**PFN2, Profilin in Cavia porcellus**

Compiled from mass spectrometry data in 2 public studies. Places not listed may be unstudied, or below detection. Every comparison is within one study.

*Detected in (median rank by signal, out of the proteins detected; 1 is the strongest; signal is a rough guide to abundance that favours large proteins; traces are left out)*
- choroid: rank 1400 of 6700 (1 study)
- sclera: rank 1700 of 6100 (1 study)
- cochlea: rank 890 of 1300 (1 study)
- retina: rank 2500 of 6600 (1 study)